# Proteins of Myxococcus xanthus DZ2 after 24 hours on agar plates (1 to 338 of 2032)

Myxococcus xanthus is a soil deltaproteobacterium known for gliding motility, predation on other microbes and the formation of spore-filled fruiting bodies. Strain DZ2 was grown on plates for 24 hours and whole-cell proteins were identified and counted by tandem mass spectrometry, as part of a multi-species collection of bacterial proteomes for training deep-learning peptide sequencing.

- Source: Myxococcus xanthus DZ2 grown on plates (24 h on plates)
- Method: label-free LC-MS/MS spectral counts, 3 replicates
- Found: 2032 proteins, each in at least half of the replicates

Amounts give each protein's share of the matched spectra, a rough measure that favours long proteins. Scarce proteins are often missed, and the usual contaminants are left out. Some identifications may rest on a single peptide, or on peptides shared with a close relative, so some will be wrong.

| Gene or accession | Name | Amount (%) |
| --- | --- | --- |
| WP_011554876.1 | molecular chaperone GroEL | 1.8 |
| groEL1 | Chaperonin GroEL 1 | 1.1 |
| fusA1 | Elongation factor G 1 | 0.65 |
| WP_011551480.1 | aconitate hydratase | 0.58 |
| rpoC | DNA-directed RNA polymerase subunit beta' | 0.57 |
| WP_011551566.1 | TonB-dependent receptor | 0.57 |
| WP_020478560.1 | DNA-directed RNA polymerase subunit beta | 0.56 |
| mdh | Malate dehydrogenase | 0.51 |
| WP_011550585.1 | inositol-3-phosphate synthase | 0.5 |
| WP_011555016.1 | aldehyde dehydrogenase | 0.5 |
| WP_020478875.1 | transketolase | 0.48 |
| WP_011553239.1 | molecular chaperone DnaK | 0.44 |
| WP_002639616.1 | 30S ribosomal protein S1 | 0.44 |
| WP_011555109.1 | crotonase | 0.43 |
| pnp | Polyribonucleotide nucleotidyltransferase | 0.41 |
| WP_011554003.1 | Lon protease 2 | 0.4 |
| WP_020478660.1 | amino acid dehydrogenase | 0.4 |
| eno | Enolase | 0.38 |
| rplL | Large ribosomal subunit protein bL12 | 0.37 |
| WP_011556958.1 | hypothetical protein | 0.37 |
| WP_011553549.1 | citrate (Si)-synthase | 0.37 |
| mbhA | Myxobacterial hemagglutinin | 0.35 |
| WP_011551675.1 | alkyl hydroperoxide reductase | 0.35 |
| WP_020478749.1 | 50S ribosomal protein L5 | 0.35 |
| WP_011555984.1 | 2-oxoglutarate dehydrogenase subunit E1 | 0.34 |
| atpD | ATP synthase subunit beta | 0.31 |
| WP_011552737.1 | pyruvate dehydrogenase subunit beta | 0.3 |
| WP_011552882.1 | type I glyceraldehyde-3-phosphate dehydrogenase | 0.3 |
| WP_020478304.1 | isocitrate dehydrogenase (NADP(+)) | 0.29 |
| WP_011554149.1 | alanine dehydrogenase | 0.29 |
| sucC | Succinate--CoA ligase [ADP-forming] subunit beta | 0.28 |
| rplA | Large ribosomal subunit protein uL1 | 0.28 |
| WP_011553590.1 | peptidase M36 | 0.28 |
| WP_011553209.1 | peptidase M13 | 0.28 |
| WP_011557029.1 | peptidylprolyl isomerase | 0.28 |
| WP_011553804.1 | acetyl-CoA acetyltransferase | 0.27 |
| WP_011552100.1 | peptidase S9 | 0.27 |
| WP_026114085.1 | ATP synthase subunit alpha | 0.27 |
| htpG | Chaperone protein HtpG | 0.27 |
| WP_011552528.1 | hypothetical protein | 0.26 |
| WP_011553572.1 | nucleoside-diphosphate kinase | 0.26 |
| WP_011553790.1 | IMP dehydrogenase | 0.26 |
| WP_011551381.1 | phosphoenolpyruvate carboxykinase | 0.26 |
| WP_011553571.1 | succinate--CoA ligase subunit alpha | 0.25 |
| WP_011552853.1 | 4-hydroxyphenylpyruvate dioxygenase | 0.25 |
| WP_011553098.1 | glycine dehydrogenase (aminomethyl-transferring) | 0.25 |
| WP_011556747.1 | peptidase M1 | 0.25 |
| WP_011552736.1 | pyruvate dehydrogenase (acetyl-transferring) E1 component subunit alpha | 0.25 |
| WP_011554302.1 | hybrid non-ribosomal peptide synthase/polyketide synthase | 0.24 |
| WP_011554298.1 | patatin | 0.24 |
| WP_026114127.1 | fructose-bisphosphate aldolase | 0.24 |
| WP_011551083.1 | hypothetical protein | 0.24 |
| WP_011555828.1 | polyisoprenoid-binding protein | 0.23 |
| WP_011554220.1 | dihydrolipoamide acetyltransferase | 0.23 |
| WP_011555842.1 | 1-pyrroline-5-carboxylate dehydrogenase | 0.23 |
| rplD | Large ribosomal subunit protein uL4 | 0.23 |
| WP_011555050.1 | 50S ribosomal protein L25/general stress protein Ctc | 0.23 |
| rplB | Large ribosomal subunit protein uL2 | 0.23 |
| WP_026113792.1 | peptidase M3 | 0.23 |
| WP_011552606.1 | long-chain-fatty-acid--CoA ligase | 0.22 |
| WP_011554344.1 | urocanate hydratase | 0.22 |
| WP_044277753.1 | 50S ribosomal protein L3 | 0.21 |
| WP_011555563.1 | UDP-N-acetylmuramyl peptide synthase | 0.21 |
| WP_011555309.1 | 30S ribosomal protein S2 | 0.21 |
| frzCD | Frizzy aggregation protein FrzCD | 0.21 |
| WP_011556190.1 | Crp/Fnr family transcriptional regulator | 0.21 |
| rpsD1 | Small ribosomal subunit protein uS4A | 0.21 |
| WP_002636698.1 | hypothetical protein | 0.21 |
| secA | Protein translocase subunit SecA | 0.21 |
| WP_011554675.1 | aspartate--tRNA ligase | 0.21 |
| ahcY | Adenosylhomocysteinase | 0.21 |
| WP_011555052.1 | 30S ribosomal protein S6 | 0.21 |
| WP_011554853.1 | hypothetical protein | 0.21 |
| WP_011555834.1 | 3-ketoacyl-CoA thiolase | 0.2 |
| WP_011555985.1 | dihydrolipoamide succinyltransferase | 0.2 |
| rpsC | Small ribosomal subunit protein uS3 | 0.2 |
| nuoD | NADH-quinone oxidoreductase subunit D | 0.2 |
| WP_011553777.1 | peptidyl-prolyl cis-trans isomerase | 0.19 |
| dnaK | Chaperone protein DnaK | 0.19 |
| WP_011554559.1 | 3-methyl-2-oxobutanoate dehydrogenase | 0.19 |
| WP_011552119.1 | cystathionine beta-lyase | 0.19 |
| WP_011556164.1 | isoleucine--tRNA ligase | 0.19 |
| WP_011552424.1 | phosphoribosylformylglycinamidine synthase | 0.19 |
| WP_011550665.1 | epimerase | 0.19 |
| metG | Methionine--tRNA ligase | 0.19 |
| WP_011554458.1 | valine--tRNA ligase | 0.19 |
| WP_011551993.1 | protein kinase | 0.18 |
| WP_011555807.1 | acetyl-coenzyme A synthetase | 0.18 |
| WP_011552362.1 | peptidase M3 | 0.18 |
| WP_011555000.1 | delta-60 repeat domain-containing protein | 0.18 |
| glyA | Serine hydroxymethyltransferase | 0.18 |
| rpoA | DNA-directed RNA polymerase subunit alpha | 0.18 |
| WP_011554881.1 | hypothetical protein | 0.18 |
| WP_011553787.1 | dipeptidyl-peptidase | 0.18 |
| WP_011552150.1 | transcription termination factor NusA | 0.18 |
| rplQ | Large ribosomal subunit protein bL17 | 0.18 |
| WP_026114126.1 | carboxylase | 0.18 |
| groES | Co-chaperonin GroES | 0.18 |
| WP_011553179.1 | peptidase S9 | 0.18 |
| WP_011555301.1 | oxidoreductase | 0.17 |
| WP_011554222.1 | dihydrolipoyl dehydrogenase | 0.17 |
| tsf | Elongation factor Ts | 0.17 |
| rpsG | Small ribosomal subunit protein uS7 | 0.17 |
| rplO | Large ribosomal subunit protein uL15 | 0.17 |
| WP_011552985.1 | vitamin B12-dependent ribonucleotide reductase | 0.17 |
| WP_011554944.1 | hypothetical protein | 0.17 |
| WP_011552438.1 | glutamine--tRNA ligase | 0.17 |
| WP_011551233.1 | methylmalonyl-CoA carboxyltransferase | 0.17 |
| tig | Trigger factor | 0.17 |
| WP_020477981.1 | methyl-accepting chemotaxis protein | 0.16 |
| rplJ | Large ribosomal subunit protein uL10 | 0.16 |
| WP_011555864.1 | hypothetical protein | 0.16 |
| purA | Adenylosuccinate synthetase | 0.16 |
| WP_011551261.1 | peptidase M16 | 0.16 |
| WP_011554299.1 | non-ribosomal peptide synthetase | 0.16 |
| carB | Carbamoyl phosphate synthase large chain | 0.16 |
| WP_020478795.1 | ferredoxin | 0.16 |
| WP_026114188.1 | 50S ribosomal protein L13 | 0.16 |
| WP_011553105.1 | aspartate-semialdehyde dehydrogenase | 0.16 |
| glyS | Glycine--tRNA ligase beta subunit | 0.16 |
| pilA | Type IV major pilin protein PilA | 0.16 |
| WP_011554690.1 | lysine 2,3-aminomutase | 0.16 |
| rpsS | Small ribosomal subunit protein uS19 | 0.16 |
| WP_011553809.1 | acyl-CoA dehydrogenase | 0.16 |
| alaS | Alanine--tRNA ligase | 0.15 |
| WP_011555870.1 | electron transfer flavoprotein subunit beta | 0.15 |
| WP_011551506.1 | metallophosphatase | 0.15 |
| WP_011554755.1 | beta-ketoacyl-[acyl-carrier-protein] synthase II | 0.15 |
| WP_011553792.1 | hybrid non-ribosomal peptide synthase/polyketide synthase | 0.15 |
| WP_011551682.1 | cysteine synthase A | 0.15 |
| WP_011555879.1 | 4-hydroxy-tetrahydrodipicolinate synthase | 0.15 |
| WP_011554560.1 | 3-methyl-2-oxobutanoate dehydrogenase | 0.15 |
| pgi | Glucose-6-phosphate isomerase | 0.15 |
| WP_011550381.1 | DNA polymerase III subunit beta | 0.15 |
| WP_011551734.1 | peptidase M16 | 0.15 |
| WP_011552125.1 | pyridoxal-5'-phosphate-dependent protein subunit beta | 0.15 |
| rplF | Large ribosomal subunit protein uL6 | 0.15 |
| WP_026114212.1 | glycine cleavage system protein T | 0.15 |
| WP_011551482.1 | hypothetical protein | 0.15 |
| WP_011550704.1 | hypothetical protein | 0.15 |
| WP_011551735.1 | peptidase M16 | 0.15 |
| WP_011552953.1 | molybdenum metabolism regulator | 0.15 |
| WP_026114003.1 | succinate dehydrogenase | 0.15 |
| purH | Bifunctional purine biosynthesis protein PurH | 0.14 |
| frr | Ribosome-recycling factor | 0.14 |
| WP_011551544.1 | glutathione S-transferase | 0.14 |
| WP_011555757.1 | glutamate--cysteine ligase | 0.14 |
| WP_011552883.1 | phosphoglycerate kinase | 0.14 |
| WP_011556232.1 | pyruvate kinase | 0.14 |
| WP_011556010.1 | 3-deoxy-7-phosphoheptulonate synthase | 0.14 |
| rpsP | Small ribosomal subunit protein bS16 | 0.14 |
| rplN | Large ribosomal subunit protein uL14 | 0.14 |
| WP_011551231.1 | acetyl-CoA carboxylase biotin carboxylase subunit | 0.14 |
| WP_026114079.1 | peptidase M20 | 0.14 |
| rplU | Large ribosomal subunit protein bL21 | 0.14 |
| WP_011555655.1 | membrane protein | 0.14 |
| rpsM | Small ribosomal subunit protein uS13 | 0.14 |
| rplR | Large ribosomal subunit protein uL18 | 0.14 |
| WP_011555336.1 | multifunctional fatty acid oxidation complex subunit alpha | 0.14 |
| WP_011554848.1 | hypothetical protein | 0.14 |
| rplI | Large ribosomal subunit protein bL9 | 0.14 |
| thrS | Threonine--tRNA ligase | 0.14 |
| WP_011550896.1 | iron ABC transporter substrate-binding protein | 0.14 |
| WP_020480726.1 | 3,4-dihydroxy-2-butanone-4-phosphate synthase | 0.14 |
| WP_011552337.1 | methylmalonyl-CoA mutase | 0.14 |
| WP_026114086.1 | aldo/keto reductase | 0.14 |
| aglZ | Adventurous-gliding motility protein Z | 0.13 |
| WP_011554297.1 | arsenic-transporting ATPase | 0.13 |
| WP_011555987.1 | peptidase | 0.13 |
| WP_026113859.1 | peptidase S9 | 0.13 |
| WP_011553773.1 | acyl-CoA dehydrogenase | 0.13 |
| WP_011557265.1 | hypothetical protein | 0.13 |
| rplP | Large ribosomal subunit protein uL16 | 0.13 |
| WP_011555594.1 | ribonuclease G | 0.13 |
| WP_026113865.1 | proline--tRNA ligase | 0.13 |
| WP_011551074.1 | glucose-6-phosphate dehydrogenase | 0.13 |
| WP_011554663.1 | acyl-CoA dehydrogenase | 0.13 |
| WP_011556281.1 | 2-keto-4-pentenoate hydratase | 0.13 |
| WP_011552640.1 | acetyl-coenzyme A synthetase | 0.13 |
| rplX | Large ribosomal subunit protein uL24 | 0.13 |
| rpsH | Small ribosomal subunit protein uS8 | 0.13 |
| WP_011552863.1 | peptide synthetase | 0.13 |
| bacP | Bactofilin BacP | 0.12 |
| WP_011552457.1 | M18 family aminopeptidase | 0.12 |
| infB | Translation initiation factor IF-2 | 0.12 |
| WP_011555871.1 | electron transfer flavoprotein subunit beta | 0.12 |
| WP_011550291.1 | hypothetical protein | 0.12 |
| WP_011553519.1 | polyketide synthase | 0.12 |
| WP_011557010.1 | haloacid dehalogenase | 0.12 |
| WP_020477737.1 | adenosine deaminase | 0.12 |
| mglA | Mutual gliding-motility protein MglA | 0.12 |
| WP_011553211.1 | fumarate hydratase | 0.12 |
| WP_011551674.1 | alkyl hydroperoxide reductase | 0.12 |
| WP_020478736.1 | DNA gyrase subunit A | 0.12 |
| WP_043611771.1 | hypothetical protein | 0.12 |
| WP_026113753.1 | hypothetical protein | 0.12 |
| WP_011554795.1 | protein ImpD | 0.12 |
| WP_011555822.1 | DEAD/DEAH box helicase | 0.12 |
| WP_011556028.1 | molybdopterin oxidoreductase | 0.12 |
| WP_020478677.1 | decarboxylase | 0.12 |
| WP_011551072.1 | phosphogluconate dehydrogenase (NADP(+)-dependent, decarboxylating) | 0.12 |
| WP_011553356.1 | adenylate kinase | 0.12 |
| rpsE | Small ribosomal subunit protein uS5 | 0.12 |
| WP_011550400.1 | peptidase M20 | 0.12 |
| WP_011552704.1 | hypothetical protein | 0.12 |
| WP_020478845.1 | hypothetical protein | 0.12 |
| WP_011555545.1 | hypothetical protein | 0.12 |
| WP_011557013.1 | S-(hydroxymethyl)glutathione dehydrogenase/class III alcohol dehydrogenase | 0.12 |
| WP_020478799.1 | penicillin acylase | 0.12 |
| WP_011551194.1 | leucine dehydrogenase | 0.12 |
| rplS | Large ribosomal subunit protein bL19 | 0.11 |
| astB | N-succinylarginine dihydrolase | 0.11 |
| WP_020477609.1 | hypothetical protein | 0.11 |
| fusA2 | Elongation factor G 2 | 0.11 |
| WP_026113994.1 | phenylalanine--tRNA ligase subunit beta | 0.11 |
| fumC | Fumarate hydratase class II | 0.11 |
| WP_011552163.1 | adenylosuccinate lyase | 0.11 |
| WP_011554214.1 | hypothetical protein | 0.11 |
| WP_011555549.1 | biotin carboxylase | 0.11 |
| WP_011556191.1 | Crp/Fnr family transcriptional regulator | 0.11 |
| rpmA | Large ribosomal subunit protein bL27 | 0.11 |
| WP_011552047.1 | thioredoxin-disulfide reductase | 0.11 |
| WP_011555873.1 | transaldolase | 0.11 |
| WP_020478227.1 | hypothetical protein | 0.11 |
| WP_011552084.1 | 30S ribosomal protein S9 | 0.11 |
| WP_011550995.1 | glutathione S-transferase | 0.11 |
| WP_011557381.1 | hypothetical protein | 0.11 |
| encA | Type 1 encapsulin shell protein EncA | 0.11 |
| WP_011554303.1 | polyketide synthase | 0.11 |
| WP_011553761.1 | aminotransferase class II | 0.11 |
| WP_011554941.1 | leucyl aminopeptidase | 0.11 |
| WP_011553758.1 | organic solvent ABC transporter | 0.11 |
| WP_011553854.1 | tryptophan--tRNA ligase | 0.11 |
| WP_011553812.1 | 3-hydroxybutyryl-CoA dehydrogenase | 0.11 |
| WP_011553729.1 | peptidase M16 | 0.11 |
| WP_011554269.1 | zinc-binding dehydrogenase | 0.1 |
| WP_011554794.1 | type VI secretion protein | 0.1 |
| nuoI | NADH-quinone oxidoreductase subunit I | 0.1 |
| WP_011555813.1 | superoxide dismutase | 0.1 |
| WP_026114015.1 | 30S ribosomal protein S17 | 0.1 |
| WP_011553043.1 | branched chain amino acid aminotransferase | 0.1 |
| glgC | Glucose-1-phosphate adenylyltransferase | 0.1 |
| WP_011555669.1 | phosphomannomutase | 0.1 |
| pilB | Type IV pilus assembly ATPase PilB | 0.1 |
| WP_011552809.1 | arginine decarboxylase | 0.1 |
| WP_011554718.1 | lysine--tRNA ligase | 0.1 |
| WP_011556140.1 | hypothetical protein | 0.1 |
| WP_011552542.1 | bifunctional metallophosphatase/5'-nucleotidase | 0.1 |
| WP_011553419.1 | aspartate aminotransferase | 0.1 |
| WP_011551542.1 | UTP--glucose-1-phosphate uridylyltransferase | 0.1 |
| WP_011550716.1 | alpha-2-macroglobulin | 0.099 |
| WP_011551640.1 | hypothetical protein | 0.099 |
| WP_011555846.1 | acyl-CoA dehydrogenase | 0.098 |
| WP_011555694.1 | PEGA domain-containing protein | 0.098 |
| WP_011551205.1 | NADH-quinone oxidoreductase subunit F | 0.098 |
| gcvH | Glycine cleavage system H protein | 0.097 |
| WP_026114157.1 | endoribonuclease L-PSP | 0.097 |
| WP_011553789.1 | hypothetical protein | 0.096 |
| gltX | Glutamate--tRNA ligase | 0.096 |
| rplV | Large ribosomal subunit protein uL22 | 0.096 |
| WP_011555782.1 | glycogen phosphorylase | 0.096 |
| WP_011550976.1 | chemotaxis protein MotB | 0.096 |
| WP_011550663.1 | aminotransferase | 0.096 |
| WP_011556270.1 | isocitrate dehydrogenase, NAD-dependent | 0.095 |
| atpG | ATP synthase gamma chain | 0.095 |
| WP_011550447.1 | aldo/keto reductase | 0.095 |
| WP_011554389.1 | D-lysine 5,6-aminomutase subunit alpha | 0.095 |
| WP_043612231.1 | DNA-binding protein | 0.094 |
| hemL | Glutamate-1-semialdehyde 2,1-aminomutase | 0.093 |
| WP_011555337.1 | acetyl-CoA C-acyltransferase FadI | 0.093 |
| WP_011556306.1 | long-chain-fatty-acid--CoA ligase | 0.093 |
| WP_011550790.1 | hypothetical protein | 0.093 |
| WP_002637381.1 | 30S ribosomal protein S12 | 0.093 |
| WP_011553334.1 | arginine--tRNA ligase | 0.092 |
| WP_011555082.1 | argininosuccinate synthase | 0.092 |
| metK | S-adenosylmethionine synthase | 0.092 |
| WP_011550173.1 | ribonuclease R | 0.092 |
| WP_011555986.1 | cold-shock protein | 0.092 |
| WP_011553019.1 | SCP-2 sterol transfer family protein | 0.091 |
| pyrH | Uridylate kinase | 0.091 |
| serS | Serine--tRNA ligase | 0.091 |
| WP_020477632.1 | hypothetical protein | 0.09 |
| WP_020477714.1 | High-affinity carbon uptake protein Hat/HatR | 0.09 |
| WP_011550526.1 | NADP-dependent aryl-alcohol dehydrogenase | 0.09 |
| WP_011550247.1 | peptidase M28 | 0.09 |
| WP_011554049.1 | arsenic-transporting ATPase | 0.089 |
| WP_011553963.1 | hypothetical protein | 0.089 |
| WP_020478603.1 | ATP-dependent protease ATP-binding subunit HslU | 0.088 |
| WP_020478246.1 | hypothetical protein | 0.088 |
| WP_011554296.1 | hypothetical protein | 0.088 |
| WP_011556394.1 | 4-alpha-glucanotransferase | 0.088 |
| WP_011551738.1 | hypothetical protein | 0.088 |
| WP_011553730.1 | peptidase M16 | 0.087 |
| WP_026114036.1 | acetyl-CoA acetyltransferase | 0.087 |
| WP_011553106.1 | ferredoxin | 0.087 |
| WP_011553129.1 | hypothetical protein | 0.087 |
| WP_011554300.1 | polyketide synthase | 0.087 |
| WP_011551995.1 | transcriptional regulator | 0.087 |
| WP_011556244.1 | ssnA protein | 0.087 |
| WP_011557230.1 | acyl-CoA dehydrogenase | 0.087 |
| WP_011557012.1 | S-formylglutathione hydrolase | 0.087 |
| WP_011556412.1 | aldo/keto reductase | 0.087 |
| WP_011555292.1 | GDP-mannose 4,6-dehydratase | 0.087 |
| WP_002638649.1 | hypothetical protein | 0.087 |
| WP_020478794.1 | NADH dehydrogenase subunit C | 0.087 |
| WP_011553888.1 | oxidoreductase | 0.085 |
| WP_011550409.1 | DNA gyrase subunit B | 0.085 |
| tpiA | Triosephosphate isomerase | 0.085 |
| WP_011552714.1 | peptidylprolyl isomerase | 0.084 |
| WP_011554430.1 | arginase | 0.084 |
| WP_043612280.1 | homogentisate 1,2-dioxygenase | 0.084 |
| WP_011552340.1 | methylmalonyl-CoA mutase | 0.084 |
| WP_011556590.1 | ethanolamine utilization protein EutJ | 0.084 |
| WP_011553422.1 | oxidoreductase | 0.083 |
| WP_002635980.1 | cold-shock protein | 0.083 |
| WP_011551282.1 | hypothetical protein | 0.082 |
| WP_011554693.1 | YicC family protein | 0.082 |
| pyrG | CTP synthase | 0.082 |
| WP_011554270.1 | hydroxymethylglutaryl-CoA synthase | 0.082 |
| WP_011555555.1 | D-alanine--D-alanine ligase | 0.082 |
| rplW | Large ribosomal subunit protein uL23 | 0.082 |
| WP_011550241.1 | amidohydrolase | 0.082 |
| WP_011551276.1 | cysteine desulfurase | 0.082 |
| WP_011557009.1 | glutathione peroxidase | 0.082 |
| WP_011555738.1 | twitching motility protein PilT | 0.081 |
| WP_011552393.1 | glutathione-disulfide reductase | 0.081 |
| WP_020478073.1 | peptidase M3 | 0.081 |
| WP_011550260.1 | hypothetical protein | 0.081 |
| WP_011555287.1 | molecular chaperone DnaK | 0.081 |
| WP_002640925.1 | hypothetical protein | 0.08 |
| WP_011553803.1 | succinyl-CoA--3-ketoacid-CoA transferase | 0.08 |
| WP_011553537.1 | UDP-glucose 4-epimerase | 0.08 |
| WP_011555078.1 | acetylornithine carbamoyltransferase | 0.08 |
| WP_011556773.1 | thiol reductase thioredoxin | 0.08 |
| WP_011554432.1 | peptidase S1 | 0.079 |
| rpsK | Small ribosomal subunit protein uS11 | 0.079 |
| WP_011552722.1 | thiol reductase thioredoxin | 0.079 |
| WP_011550691.1 | energy-dependent translational throttle protein EttA | 0.079 |

Besides chaperones, translation machinery and citric acid cycle enzymes, the top includes several peptidases (M36, M13, S9, M1 families), a hybrid nonribosomal peptide/polyketide synthase and the myxobacterial hemagglutinin MbhA, features that suit this organism's predatory, secondary-metabolite-rich lifestyle.